Title: TG 22:6_34:3

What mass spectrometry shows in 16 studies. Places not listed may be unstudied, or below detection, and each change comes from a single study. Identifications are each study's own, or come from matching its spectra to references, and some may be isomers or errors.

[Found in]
blood plasma (Homo sapiens)  4 studies
liver (Mus musculus)  2 studies
blood plasma (Mus musculus)  2 studies
blood serum (Homo sapiens)  1 study
umbilical cord blood plasma (Homo sapiens)  1 study
A549 cells (Homo sapiens)  1 study
T3M4 cells (Homo sapiens)  1 study
liver tumor (Mus musculus)  1 study
white adipose tissue (Myotis lucifugus)  1 study
liver (Rattus norvegicus)  1 study

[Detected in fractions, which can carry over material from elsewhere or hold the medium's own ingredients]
SH-SY5Y cells, endolysosomes (Homo sapiens)  1 study

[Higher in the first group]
human A549 lung cancer cells with doxycycline-inducible NRF2 shRNA and rescue construct | doxycycline vs no doxycycline, luciferase construct | 1.7x (n=4)
plasma of mice bearing A375 human melanoma xenografts | LCT-MCT ketogenic diet vs control diet | 1.7x (n=10)
plasma of mice bearing WM3000 human melanoma xenografts | long-chain triglyceride ketogenic diet vs control diet | 4.8x (n=12)
plasma of mice bearing WM3000 human melanoma xenografts | LCT-MCT ketogenic diet vs control diet | 6.9x (n=12)
plasma of mice bearing WM3311 human melanoma xenografts | long-chain triglyceride ketogenic diet vs control diet | 1.8x (n=10)
plasma of mice bearing WM3311 human melanoma xenografts | LCT-MCT ketogenic diet vs control diet | 2.6x (n=10)
blood plasma of adult male FVB/NJ mice | streptozotocin-induced diabetes (16 weeks) vs non-diabetic vehicle | 2.2x (n=6)
bone marrow-derived macrophages from male C57BL/6J mice | TLR2 ligand (48 h) vs no ligand, both preloaded with acetylated LDL | 1.9x (n=4)
bone marrow-derived macrophages from male C57BL/6J mice | TLR3 ligand (48 h) vs no ligand, both preloaded with acetylated LDL | 6.5x (n=4)
bone marrow-derived macrophages from male C57BL/6J mice | TLR4 ligand (48 h) vs no ligand, both preloaded with acetylated LDL | 22x (n=4)
bone marrow-derived macrophages from male C57BL/6J mice | TLR7 ligand (48 h) vs no ligand, both preloaded with acetylated LDL | 15x (n=4)
bone marrow-derived macrophages from male C57BL/6J mice | TLR9 ligand (48 h) vs no ligand, both preloaded with acetylated LDL | 2.3x (n=4)
liver of adult male C57BL/6N mice | high fat diet vs control diet, both PBS injected | 4.4x (n=4)

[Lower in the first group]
human A549 lung cancer cells with doxycycline-inducible NRF2 shRNA and rescue construct | NRF2 Neh4,5 mutant vs luciferase construct, both with doxycycline | 1.6x (n=4)
liver of adult male mice | chronic 10% CCl4 vs olive oil control | 1.9x (n=6)